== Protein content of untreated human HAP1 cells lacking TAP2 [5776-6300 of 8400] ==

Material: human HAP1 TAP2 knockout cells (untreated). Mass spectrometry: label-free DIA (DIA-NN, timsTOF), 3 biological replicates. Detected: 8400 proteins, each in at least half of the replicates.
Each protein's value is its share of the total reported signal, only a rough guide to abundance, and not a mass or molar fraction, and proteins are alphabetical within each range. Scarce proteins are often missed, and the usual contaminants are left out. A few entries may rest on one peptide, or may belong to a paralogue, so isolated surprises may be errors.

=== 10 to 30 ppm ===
Alpha/beta hydrolase domain-containing protein 17A (ABHD17A); Acyl-CoA dehydrogenase family member 10 (ACAD10); Adrenocortical dysplasia protein homolog (ACD); Probable inactive tRNA-specific adenosine deaminase-like protein 3 (ADAT3); Adenylate cyclase type 9 (ADCY9); All-trans-retinol dehydrogenase [NAD(+)] ADH7 (ADH7); Actin filament-associated protein 1 (AFAP1); AFG1-like ATPase (AFG1L); 1-acyl-sn-glycerol-3-phosphate acyltransferase gamma (AGPAT3); 5-aminolevulinate synthase, non-specific, mitochondrial (ALAS1).
GDP-Man:Man(3)GlcNAc(2)-PP-Dol alpha-1,2-mannosyltransferase (ALG11); Dol-P-Man:Man(7)GlcNAc(2)-PP-Dol alpha-1,6-mannosyltransferase (ALG12); DNA oxidative demethylase ALKBH2 (ALKBH2); APC membrane recruitment protein 1 (AMER1); Ankyrin repeat domain-containing protein 13A (ANKRD13A); Ankyrin repeat domain-containing protein 54 (ANKRD54); AP-4 complex subunit epsilon-1 (AP4E1); AP-5 complex subunit sigma-1 (AP5S1); Amyloid-beta A4 precursor protein-binding family A member 1 (APBA1); Arf-GAP with Rho-GAP domain, ANK repeat and PH domain-containing protein 3 (ARAP3).
Cotranscriptional regulator ARB2A (ARB2A); Brefeldin A-inhibited guanine nucleotide-exchange protein 3 (ARFGEF3); Rho GTPase-activating protein 10 (ARHGAP10); Rho GTPase-activating protein 11A (ARHGAP11A); Rho GTPase-activating protein 45 (ARHGAP45); Rho guanine nucleotide exchange factor 10 (ARHGEF10); Rho guanine nucleotide exchange factor 40 (ARHGEF40); AT-rich interactive domain-containing protein 3A (ARID3A); ADP-ribosylation factor-like protein 6 (ARL6); Arylsulfatase B (ARSB).
Autophagy-related protein 13 (ATG13); Polyamine-transporting ATPase 13A3 (ATP13A3); V-type proton ATPase subunit F (ATP6V1F); Copper-transporting ATPase 2 (ATP7B); ATP synthase mitochondrial F1 complex assembly factor 2 (ATPAF2); Small ribosomal subunit protein mS38 (AURKAIP1); UDP-GalNAc:beta-1,3-N-acetylgalactosaminyltransferase 2 (B3GALNT2); Beta-1,3-galactosyltransferase 6 (B3GALT6); Beta-1,4-galactosyltransferase 1 (B4GALT1); Beta-1,4-galactosyltransferase 4 (B4GALT4).
Bcl2-associated agonist of cell death (BAD); BAG family molecular chaperone regulator 1 (BAG1); BAG family molecular chaperone regulator 4 (BAG4); Bcl-2 homologous antagonist/killer (BAK1); Bromodomain adjacent to zinc finger domain protein 2B (BAZ2B); Branched-chain alpha-ketoacid dehydrogenase kinase (BCKDK); Beclin-1 (BECN1); Bridge-like lipid transfer protein family member 3B (BLTP3B); Golgin-45 (BLZF1); Biorientation of chromosomes in cell division protein 1 (BOD1).
BLOC-1-related complex subunit 6 (BORCS6); Serine/threonine-protein kinase B-raf (BRAF); Butyrophilin subfamily 2 member A1 (BTN2A1); Glycoprotein-N-acetylgalactosamine 3-beta-galactosyltransferase 1 (C1GALT1); C1GALT1-specific chaperone 1 (C1GALT1C1); Uncharacterized protein C1orf50 (C1orf50); Guanine nucleotide exchange factor C9orf72 (C9orf72); Voltage-dependent L-type calcium channel subunit beta-2 (CACNB2); Voltage-dependent L-type calcium channel subunit beta-3 (CACNB3); Calpain-5 (CAPN5).
Capping protein, Arp2/3 and myosin-I linker protein 2 (CARMIL2); Cyclin-T2 (CCNT2); T-complex protein 1 subunit zeta-2 (CCT6B); Cdc42 effector protein 2 (CDC42EP2); Cysteine-rich DPF motif domain-containing protein 1 (CDPF1); Cerebellar degeneration-related protein 2 (CDR2); Chromatin remodeling regulator CECR2 (CECR2); Centromere protein U (CENPU); Centrosome-associated protein CEP250 (CEP250); Centrosome-associated protein 350 (CEP350).
Centrosomal protein of 44 kDa (CEP44); Ceramide synthase 1 (CERS1); Cingulin (CGN); Chromodomain-helicase-DNA-binding protein 5 (CHD5); Chromodomain-helicase-DNA-binding protein 9 (CHD9); Charged multivesicular body protein 6 (CHMP6); Chondroitin sulfate synthase 1 (CHSY1); Claudin-3 (CLDN3); CKLF-like MARVEL transmembrane domain-containing protein 3 (CMTM3); CKLF-like MARVEL transmembrane domain-containing protein 4 (CMTM4).
Protein canopy homolog 3 (CNPY3); Contactin-associated protein 1 (CNTNAP1); Collagen alpha-1(II) chain (COL2A1); COMM domain-containing protein 1 (COMMD1); Ubiquinone biosynthesis O-methyltransferase, mitochondrial (COQ3); NADPH-dependent 3-demethoxyubiquinone 3-hydroxylase, mitochondrial (COQ7); Cytochrome c oxidase subunit 7C, mitochondrial (COX7C); Carboxypeptidase E (CPE); CREB-regulated transcription coactivator 3 (CRTC3); Procathepsin L (CTSL).
Cytochrome P450 20A1 (CYP20A1); Cytochrome P450 2U1 (CYP2U1); Disheveled-associated activator of morphogenesis 1 (DAAM1); DDB1- and CUL4-associated factor 15 (DCAF15); DDB1- and CUL4-associated factor 16 (DCAF16); Peroxisomal 2,4-dienoyl-CoA reductase [(3E)-enoyl-CoA-producing] (DECR2); Sphingolipid delta(4)-desaturase DES1 (DEGS1); Protein DENND6A (DENND6A); Dehydrodolichyl diphosphate synthase complex subunit DHDDS (DHDDS); Dehydrogenase/reductase SDR family member 11 (DHRS11).
Short-chain dehydrogenase/reductase 3 (DHRS3); Dehydrogenase/reductase SDR family member 7B (DHRS7B); Disco-interacting protein 2 homolog C (DIP2C); DnaJ homolog subfamily A member 4 (DNAJA4); DnaJ homolog subfamily C member 16 (DNAJC16); DnaJ homolog subfamily C member 5 (DNAJC5); Docking protein 1 (DOK1); Protein DOP1B (DOP1B); Inactive dipeptidyl peptidase 10 (DPP10); Protein C-mannosyl-transferase DPY19L3 (DPY19L3).
Protein Dr1 (DR1); Dual serine/threonine and tyrosine protein kinase (DSTYK); tRNA-uridine aminocarboxypropyltransferase 2 (DTWD2); Segment polarity protein dishevelled homolog DVL-1 (DVL1); E3 ubiquitin-protein ligase DZIP3 (DZIP3); E2F-associated phosphoprotein (EAPP); Protein-lysine N-methyltransferase EEF2KMT (EEF2KMT); Protein EFR3 homolog B (EFR3B); EH domain-containing protein 2 (EHD2); Eukaryotic translation initiation factor 2-alpha kinase 1 (EIF2AK1).
Eukaryotic translation initiation factor 2-alpha kinase 3 (EIF2AK3); ETS-related transcription factor Elf-4 (ELF4); Elongator complex protein 4 (ELP4); Cytosolic endo-beta-N-acetylglucosaminidase (ENGASE); Ectonucleotide pyrophosphatase/phosphodiesterase family member 1 (ENPP1); Bis(5'-adenosyl)-triphosphatase ENPP4 (ENPP4); Ectonucleoside triphosphate diphosphohydrolase 6 (ENTPD6); Band 4.1-like protein 1 (EPB41L1); Ectopic P granules protein 5 homolog (EPG5); Ephrin type-A receptor 3 (EPHA3).
Ephrin type-B receptor 2 (EPHB2); Ephrin type-B receptor 3 (EPHB3); EPM2A-interacting protein 1 (EPM2AIP1); DNA excision repair protein ERCC-5 (ERCC5); Endogenous retrovirus group K member 24 Gag polyprotein (ERVK-24); Steroid hormone receptor ERR1 (ESRRA); Splicing factor ESS-2 homolog (ESS2); Fanconi anemia core complex-associated protein 100 (FAAP100); FAS-associated death domain protein (FADD); Protein FAM110A (FAM110A).
Serine protease FAM111A (FAM111A); Protein FAM118A (FAM118A); Protein FAM118B (FAM118B); Protein FAM124A (FAM124A); Uncharacterized protein FAM241A (FAM241A); Protein FAM32A (FAM32A); FAST kinase domain-containing protein 1, mitochondrial (FASTKD1); F-box only protein 17 (FBXO17); F-box only protein 21 (FBXO21); F-box only protein 42 (FBXO42).
F-box/WD repeat-containing protein 4 (FBXW4); F-box/WD repeat-containing protein 8 (FBXW8); F-BAR domain only protein 2 (FCHO2); Fasciculation and elongation protein zeta-2 (FEZ2); FHF complex subunit HOOK interacting protein 2A (FHIP2A); Polyphosphoinositide phosphatase (FIG4); FIGNL1-interacting regulator of recombination and mitosis (FIRRM); Peptidyl-prolyl cis-trans isomerase FKBP7 (FKBP7); Folliculin (FLCN); Vascular endothelial growth factor receptor 3 (FLT4).
Forkhead box protein J3 (FOXJ3); FAD-dependent oxidoreductase domain-containing protein 2 (FOXRED2); Fucose-1-phosphate guanylyltransferase (FPGT); FERM domain-containing protein 8 (FRMD8); Alpha-(1,6)-fucosyltransferase (FUT8); GRB2-associated-binding protein 1 (GAB1); GRB2-associated-binding protein 2 (GAB2); Galactose-1-phosphate uridylyltransferase (GALT); Non-lysosomal glucosylceramidase (GBA2); GTP cyclohydrolase 1 (GCH1).
Glycerophosphodiester phosphodiesterase 1 (GDE1); Gametogenetin-binding protein 2 (GGNBP2); Geranylgeranyl pyrophosphate synthase (GGPS1); Glutathione hydrolase 7 (GGT7); Glutamate dehydrogenase 2, mitochondrial (GLUD2); Glucocorticoid modulatory element-binding protein 1 (GMEB1); N-acetylglucosamine-1-phosphotransferase subunit gamma (GNPTG); Golgi membrane protein 1 (GOLM1); Protein GOLM2 (GOLM2); Vasculin (GPBP1).
G-protein coupled receptor family C group 5 member B (GPRC5B); G protein pathway suppressor 2 (GPS2); Glutathione S-transferase Mu 2 (GSTM2); Transcription initiation factor IIA subunit 2 (GTF2A2); General transcription factor IIH subunit 1 (GTF2H1); General transcription factor II-I repeat domain-containing protein 1 (GTF2IRD1); General transcription factor 3C polypeptide 6 (GTF3C6); GTP-binding protein 2 (GTPBP2); Glycophorin-C (GYPC); 3-hydroxyanthranilate 3,4-dioxygenase (HAAO).
Intracellular hyaluronan-binding protein 4 (HABP4); Very-long-chain (3R)-3-hydroxyacyl-CoA dehydratase 2 (HACD2); Serine/threonine-protein kinase haspin (HASPIN); HAUS augmin-like complex subunit 2 (HAUS2); Histone deacetylase 8 (HDAC8); Histone deacetylase 9 (HDAC9); Haloacid dehalogenase-like hydrolase domain-containing protein 3 (HDHD3); E3 ISG15--protein ligase HERC5 (HERC5); HIG1 domain family member 1A, mitochondrial (HIGD1A); SWI/SNF-related matrix-associated actin-dependent regulator of chromatin subfamily E member 1-related (HMG20B).
Homer protein homolog 2 (HOMER2); Homer protein homolog 3 (HOMER3); BLOC-2 complex member HPS5 (HPS5); GTPase HRas (HRAS); Heat shock factor-binding protein 1 (HSBP1); Putative heat shock protein HSP 90-alpha A4 (HSP90AA4P); Intraflagellar transport protein 122 homolog (IFT122); Intraflagellar transport protein 56 (IFT56); Intraflagellar transport protein 81 homolog (IFT81); Protein IMPACT (IMPACT).
Chromatin-remodeling ATPase INO80 (INO80); Inositol polyphosphate 5-phosphatase K (INPP5K); Importin-13 (IPO13); Actin-binding protein IPP (IPP); Protein ITPRID2 (ITPRID2); Protein jagged-2 (JAG2); 2-oxoglutarate and iron-dependent oxygenase JMJD4 (JMJD4); Junctophilin-1 (JPH1); KN motif and ankyrin repeat domain-containing protein 2 (KANK2); KAT8 regulatory NSL complex subunit 2 (KANSL2).
KAT8 regulatory NSL complex subunit 3 (KANSL3); Kelch repeat and BTB domain-containing protein 8 (KBTBD8); ATP-sensitive inward rectifier potassium channel 1 (KCNJ1); Lysine-specific demethylase 5B (KDM5B); Lysine-specific demethylase 6A (KDM6A); Bifunctional peptidase and arginyl-hydroxylase JMJD5 (KDM8); KH domain-containing, RNA-binding, signal transduction-associated protein 3 (KHDRBS3); Protein KHNYN (KHNYN); Dyslexia-associated protein KIAA0319-like protein (KIAA0319L); Sickle tail protein homolog (KIAA1217).
Uncharacterized protein KIAA1671 (KIAA1671); Kinesin-like protein KIF21A (KIF21A); Kin of IRRE-like protein 1 (KIRREL1); Kelch domain-containing protein 2 (KLHDC2); Kelch-like protein 11 (KLHL11); Kelch-like protein 18 (KLHL18); Kelch-like protein 7 (KLHL7); Kelch-like protein 9 (KLHL9); Killer cell lectin-like receptor subfamily G member 2 (KLRG2); Krev interaction trapped protein 1 (KRIT1).
Kinase suppressor of Ras 1 (KSR1); Ragulator complex protein LAMTOR5 (LAMTOR5); Lysosomal-associated transmembrane protein 4A (LAPTM4A); Protein LBH (LBH); Low-density lipoprotein receptor (LDLR); Protein LDOC1 (LDOC1); LETM1 domain-containing protein 1 (LETMD1); Galectin-3 (LGALS3); LIM domain-containing protein 2 (LIMD2); Protein lin-54 homolog (LIN54).
Ligand of Numb protein X 2 (LNX2); DISP complex protein LRCH3 (LRCH3); U7 snRNA-associated Sm-like protein LSm11 (LSM11); Protein LSM14 homolog B (LSM14B); Microtubule-actin cross-linking factor 1, isoforms 1/2/3/4/5 (MACF1); Macoilin (MACO1); Mitochondrial assembly of ribosomal large subunit protein 1 (MALSU1); Mitogen-activated protein kinase 7 (MAPK7); Mitogen-activated protein kinase 8 (MAPK8); Target of rapamycin complex 2 subunit MAPKAP1 (MAPKAP1).
Microspherule protein 1 (MCRS1); Mediator of RNA polymerase II transcription subunit 26 (MED26); Mediator of RNA polymerase II transcription subunit 27 (MED27); Mediator of RNA polymerase II transcription subunit 30 (MED30); Multiple epidermal growth factor-like domains protein 9 (MEGF9); Meiosis-specific coiled-coil domain-containing protein MEIOC (MEIOC); Methyltransferase-like 26 (METTL26); Alpha-1,3-mannosyl-glycoprotein 2-beta-N-acetylglucosaminyltransferase (MGAT1); Calcium uptake protein 2, mitochondrial (MICU2); Ubiquitin carboxyl-terminal hydrolase MINDY-3 (MINDY3).
Protein AF-10 (MLLT10); Methylmalonic aciduria type A protein, mitochondrial (MMAA); MOB kinase activator 3A (MOB3A); Vacuolar fusion protein MON1 homolog A (MON1A); Metallophosphoesterase MPPED2 (MPPED2); Large ribosomal subunit protein bL34m (MRPL34); Large ribosomal subunit protein mL43 (MRPL43); Myocardin-related transcription factor A (MRTFA); Myb/SANT-like DNA-binding domain-containing protein 2 (MSANTD2); Male-specific lethal 1 homolog (MSL1).
Homeobox protein MSX-2 (MSX2); Mitochondrial fission regulator 2 (MTFR2); Mitochondrial ribosome-associated GTPase 1 (MTG1); Phosphatidylinositol-3,5-bisphosphate 3-phosphatase MTMR3 (MTMR3); Phosphatidylinositol-3,5-bisphosphate 3-phosphatase MTMR4 (MTMR4); Adenine DNA glycosylase (MUTYH); Multivesicular body subunit 12B (MVB12B); Myosin light chain 6B (MYL6B); Myosin light chain kinase, smooth muscle (MYLK); Unconventional myosin-Id (MYO1D).
NEDD4-binding protein 2-like 2 (N4BP2L2); NGFI-A-binding protein 2 (NAB2); Arylamine N-acetyltransferase 1 (NAT1); Neurobeachin-like protein 1 (NBEAL1); Nuclear receptor coactivator 3 (NCOA3); Nuclear receptor coactivator 4 (NCOA4); NADH dehydrogenase [ubiquinone] 1 subunit C2 (NDUFC2); Enhancer of filamentation 1 (NEDD9); Nuclear factor of activated T-cells 5 (NFAT5); Nuclear factor 1 X-type (NFIX).
NF-kappa-B inhibitor beta (NFKBIB); Nidogen-1 (NID1); Nuclear receptor-binding factor 2 (NRBF2); Nuclear exosome regulator NRDE2 (NRDE2); Nucleotide triphosphate diphosphatase NUDT15 (NUDT15); Bis(5'-nucleosyl)-tetraphosphatase [asymmetrical] (NUDT2); Mitochondrial coenzyme A diphosphatase NUDT8 (NUDT8); Outer dense fiber protein 2 (ODF2); 2-oxoglutarate and iron-dependent oxygenase domain-containing protein 3 (OGFOD3); Oxysterol-binding protein-related protein 10 (OSBPL10).
PALM2-AKAP2 fusion protein (PALM2AKAP2); PAN2-PAN3 deadenylation complex subunit PAN3 (PAN3); Protein mono-ADP-ribosyltransferase PARP10 (PARP10); Paired box protein Pax-1 (PAX1/PAX9); Pericentrin (PCNT); High affinity cAMP-specific and IBMX-insensitive 3',5'-cyclic phosphodiesterase 8A (PDE8A); [Pyruvate dehydrogenase (acetyl-transferring)] kinase isozyme 1, mitochondrial (PDK1); p53 and DNA damage-regulated protein 1 (PDRG1); PDZ domain-containing protein 8 (PDZD8); Peroxisomal trans-2-enoyl-CoA reductase (PECR).
Peroxisome biogenesis factor 10 (PEX10); Peroxisomal membrane protein PEX16 (PEX16); Peroxisomal biogenesis factor 19 (PEX19); Phosphoglucomutase-like protein 5 (PGM5); CDP-diacylglycerol--glycerol-3-phosphate 3-phosphatidyltransferase, mitochondrial (PGS1); Phagosome assembly factor 1 (PHAF1); PHD finger protein 19 (PHF19); Pleckstrin homology-like domain family B member 1 (PHLDB1); Progesterone-induced-blocking factor 1 (PIBF1); Phosphatidylinositol 4-phosphate 3-kinase C2 domain-containing subunit beta (PIK3C2B).
Phospholipase A and acyltransferase 3 (PLAAT3); Phospholipase D2 (PLD2); Pleckstrin homology domain-containing family M member 2 (PLEKHM2); Paraneoplastic antigen Ma2 (PNMA2); Centrosomal protein POC5 (POC5); GDP-fucose protein O-fucosyltransferase 2 (POFUT2); DNA-directed RNA polymerase II subunit GRINL1A (POLR2M); DNA-directed RNA polymerase III subunit RPC7 (POLR3G); Liprin-alpha-2 (PPFIA2); Protein phosphatase 1L (PPM1L).
Protein phosphatase 1 regulatory subunit 12C (PPP1R12C); Serine/threonine-protein phosphatase 2B catalytic subunit gamma isoform (PPP3CC); Protein kinase C epsilon type (PRKCE); Protein arginine N-methyltransferase 6 (PRMT6); Major prion protein (PRNP); Pre-mRNA-processing factor 40 homolog B (PRPF40B); Prostamide/prostaglandin F synthase (PRXL2B); Homologous-pairing protein 2 homolog (PSMC3IP); Receptor-type tyrosine-protein phosphatase epsilon (PTPRE); Receptor-type tyrosine-protein phosphatase U (PTPRU).
Securin (PTTG1); tRNA pseudouridine synthase Pus10 (PUS10); PX domain-containing protein kinase-like protein (PXK); Apoptosis-associated speck-like protein containing a CARD (PYCARD); Rab11 family-interacting protein 5 (RAB11FIP5); Ras-related protein Rab-2B (RAB2B); Guanine nucleotide exchange factor for Rab-3A (RAB3IL1); Ras-related protein Rab-43 (RAB43); Ras-related protein Rab-4B (RAB4B); Guanine nucleotide exchange factor MSS4 (RABIF).
Cell cycle checkpoint protein RAD17 (RAD17); DNA repair and recombination protein RAD54-like (RAD54L); Ras-specific guanine nucleotide-releasing factor RalGPS2 (RALGPS2); Rap1 GTPase-activating protein 2 (RAP1GAP2); Ras GTPase-activating protein 3 (RASA3); Ras association domain-containing protein 7 (RASSF7); RB-associated KRAB zinc finger protein (RBAK); DNA endonuclease RBBP8 (RBBP8); RNA-binding protein 41 (RBM41); RNA-binding protein 4B (RBM4B).
RNA-binding motif, single-stranded-interacting protein 1 (RBMS1); Rabenosyn-5 (RBSN); Calcipressin-1 (RCAN1); RNA exonuclease 1 homolog (REXO1); E3 ubiquitin-protein ligase RFWD3 (RFWD3); Rhomboid domain-containing protein 2 (RHBDD2); Guanine nucleotide exchange factor subunit RIC1 (RIC1); RILP-like protein 1 (RILPL1); RAB7A-interacting MON1-CCZ1 complex subunit 1 (RIMOC1); Serine/threonine-protein kinase RIO3 (RIOK3).
E3 ubiquitin-protein ligase RLIM (RLIM); Ribonuclease H1 (RNASEH1); E3 ubiquitin-protein ligase RNF130 (RNF130); E3 ubiquitin-protein ligase RNF31 (RNF31); RNA-binding region-containing protein 3 (RNPC3); Ribosomal protein S6 kinase alpha-4 (RPS6KA4); Ras-related protein R-Ras (RRAS); Protein RUFY3 (RUFY3); Protein Smaug homolog 2 (SAMD4B); SAM and SH3 domain-containing protein 1 (SASH1).
Protein SCAI (SCAI); Syndecan-2 (SDC2); Succinate dehydrogenase assembly factor 3, mitochondrial (SDHAF3); Protein transport protein Sec61 subunit alpha isoform 2 (SEC61A2); Selenocysteine insertion sequence-binding protein 2 (SECISBP2); Semaphorin-6A (SEMA6A); Sentrin-specific protease 5 (SENP5); Sentrin-specific protease 6 (SENP6); Neuronal-specific septin-3 (SEPTIN3); Secretion-regulating guanine nucleotide exchange factor (SERGEF).
Sideroflexin-3 (SFXN3); Shugoshin 1 (SGO1); Shugoshin 2 (SGO2); SH3 domain-containing protein 19 (SH3D19); Protein shisa-2 homolog (SHISA2); SH3KBP1-binding protein 1 (SHKBP1); SUMO-interacting motif-containing protein 1 (SIMC1); Signal-induced proliferation-associated protein 1 (SIPA1); Signal-induced proliferation-associated 1-like protein 3 (SIPA1L3); SLAIN motif-containing protein 1 (SLAIN1).
MFS-type transporter SLC18B1 (SLC18B1); Mitochondrial adenyl nucleotide antiporter SLC25A25 (SLC25A25); Sulfate transporter (SLC26A2); Long-chain fatty acid transport protein 1 (SLC27A1); Adenosine 3'-phospho 5'-phosphosulfate transporter 2 (SLC35B3); Neutral amino acid transporter 9 (SLC38A9); Zinc transporter ZIP11 (SLC39A11); Large neutral amino acids transporter small subunit 4 (SLC43A2); Anion exchange protein 2 (SLC4A2); Solute carrier family 66 member 3 (SLC66A3).
Cationic amino acid transporter 2 (SLC7A2); SWI/SNF-related matrix-associated actin-dependent regulator of chromatin subfamily A member 2 (SMARCA2); Nonsense-mediated mRNA decay factor SMG7 (SMG7); Small integral membrane protein 26 (SMIM26); Synaptosomal-associated protein 47 (SNAP47); SNARE-associated protein Snapin (SNAPIN); Beta-synuclein (SNCB); U11/U12 small nuclear ribonucleoprotein 48 kDa protein (SNRNP48); Sorting nexin-11 (SNX11); Spatacsin (SPG11).
Spindlin-4 (SPIN4); SPRY domain-containing protein 7 (SPRYD7); Serine/arginine-rich splicing factor 12 (SRSF12); Serine/arginine-rich splicing factor 8 (SRSF8); Signal transducing adapter molecule 2 (STAM2); Metalloreductase STEAP3 (STEAP3); Serine/threonine-protein kinase 10 (STK10); Transcription factor SPT20 homolog (SUPT20H); Supervillin (SVIL); Small VCP/p97-interacting protein (SVIP).
Rho GTPase-activating protein SYDE1 (SYDE1); Synergin gamma (SYNRG); TATA box-binding protein-associated factor RNA polymerase I subunit C (TAF1C); Transcription initiation factor TFIID subunit 8 (TAF8); Transport and Golgi organization protein 6 homolog (TANGO6); tRNA (guanosine(18)-2'-O)-methyltransferase TARBP1 (TARBP1); Deoxyribonuclease TATDN3 (TATDN3); Transcription factor E2-alpha (TCF3); V-type proton ATPase 116 kDa subunit a 3 (TCIRG1); Teneurin-3 (TENM3).
Telomeric repeat-binding factor 2 (TERF2); Methylcytosine dioxygenase TET1 (TET1); TGF-beta receptor type-1 (TGFBR1); THO complex subunit 7 (THOC7); Tight junction-associated protein 1 (TJAP1); Serine/threonine-protein kinase tousled-like 1 (TLK1); Transmembrane protein 101 (TMEM101); Transmembrane protein 164 (TMEM164); Transmembrane protein 177 (TMEM177); Transmembrane protein 237 (TMEM237).
Membralin (TMEM259); Transmembrane protein 62 (TMEM62); Mechanosensitive cation channel TMEM63B (TMEM63B); Transmembrane protein 9B (TMEM9B); Torsin-3A (TOR3A); TRAF3-interacting protein 1 (TRAF3IP1); Transcriptional-regulating factor 1 (TRERF1); E3 ubiquitin-protein ligase TRIM47 (TRIM47); Triple functional domain protein (TRIO); tRNA methyltransferase 10 homolog A (TRMT10A).
tRNA (uracil-5-)-methyltransferase homolog B (TRMT2B); tRNA (adenine(58)-N(1))-methyltransferase, mitochondrial (TRMT61B); TSC22 domain family protein 2 (TSC22D2); tRNA-splicing endonuclease subunit Sen15 (TSEN15); tRNA-splicing endonuclease subunit Sen2 (TSEN2); TELO2-interacting protein 2 (TTI2); Alpha-tocopherol transfer protein-like (TTPAL); Protein tweety homolog 3 (TTYH3); Gamma-tubulin complex component 5 (TUBGCP5); Gamma-tubulin complex component 6 (TUBGCP6).
Tumor suppressor candidate 2 (TUSC2); Twinkle mtDNA helicase (TWNK); Non-receptor tyrosine-protein kinase TYK2 (TYK2); Ubiquitin domain-containing protein 2 (UBTD2); Ceramide glucosyltransferase (UGCG); Uridine phosphorylase 1 (UPP1); Ubiquinol-cytochrome c reductase complex assembly factor 5 (UQCC5); Vesicle-associated membrane protein 2 (VAMP2); Vang-like protein 2 (VANGL2); Vacuolar ATPase assembly protein VMA22 (VMA22).
Intermembrane lipid transfer protein VPS13B (VPS13B); Intermembrane lipid transfer protein VPS13D (VPS13D); Vacuolar protein sorting-associated protein 37C (VPS37C); Vacuolar protein sorting-associated protein 8 homolog (VPS8); Tryptophan--tRNA ligase, mitochondrial (WARS2); GATOR2 complex protein WDR24 (WDR24); WD repeat-containing protein 47 (WDR47); Endoribonuclease YbeY (YBEY); Zinc finger BED domain-containing protein 4 (ZBED4); Zinc finger and BTB domain-containing protein 11 (ZBTB11).
Zinc finger and BTB domain-containing protein 21 (ZBTB21); Zinc finger and BTB domain-containing protein 40 (ZBTB40); Zinc finger and BTB domain-containing protein 43 (ZBTB43); Zinc finger and BTB domain-containing protein 7A (ZBTB7A); Zinc finger C2HC domain-containing protein 1A (ZC2HC1A); Zinc finger CCHC domain-containing protein 10 (ZCCHC10); Palmitoyltransferase ZDHHC5 (ZDHHC5); Zinc finger E-box-binding homeobox 1 (ZEB1); Protein zer-1 homolog (ZER1); AN1-type zinc finger protein 3 (ZFAND3).
Zinc fingers and homeoboxes protein 1 (ZHX1); Zinc finger protein with KRAB and SCAN domains 1 (ZKSCAN1); Zinc finger MIZ domain-containing protein 1 (ZMIZ1); Zinc finger MYM-type protein 1 (ZMYM1); Zinc finger protein OZF (ZNF146); Zinc finger protein 217 (ZNF217); E3 SUMO-protein ligase ZNF451 (ZNF451); Zinc finger protein 627 (ZNF627); Zinc finger protein 644 (ZNF644); Zinc finger protein 830 (ZNF830).
Zinc finger protein 91 (ZNF91); NFX1-type zinc finger-containing protein 1 (ZNFX1); Zinc-regulated GTPase metalloprotein activator 1B (ZNG1B); Ubiquitin thioesterase ZRANB1 (ZRANB1); Zinc finger SWIM domain-containing protein 5 (ZSWIM5).